Fecal anionic metabolites in human-microbiota-associated mice after IL-22 neutralization versus control antibody

IL-22 is a cytokine made mainly by innate lymphoid cells and T cells. It acts on the intestinal epithelium to drive antimicrobial peptides and mucosal barrier function. Mice colonized with healthy human gut microbiota resist Clostridioides difficile, but this resistance was lost after an IL-22-blocking antibody. Feces were collected after two antibody doses and profiled for anionic metabolites by capillary electrophoresis–mass spectrometry, with a control antibody as comparison.

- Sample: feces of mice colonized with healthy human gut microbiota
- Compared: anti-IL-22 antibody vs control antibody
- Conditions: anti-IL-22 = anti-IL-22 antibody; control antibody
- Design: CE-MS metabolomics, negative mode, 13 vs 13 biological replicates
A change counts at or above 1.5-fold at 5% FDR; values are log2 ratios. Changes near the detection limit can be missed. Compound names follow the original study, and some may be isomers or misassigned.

Of 55 compounds compared, none was higher and 1 lower in “anti-IL-22” than in “control antibody”.

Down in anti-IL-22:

| Compound | Log2 fold change | Consistent replicates |
| --- | --- | --- |
| Taurocholic acid | -1.7 | 12/13 |

Taurocholic acid, a taurine-conjugated primary bile acid, is lower after IL-22 blockade. Taurocholate is also a known germinant of C. difficile spores. The groups pool several cohorts, including Rag1-deficient mice that lack T and B cells, so any IL-22 neutralized in those animals comes from innate sources.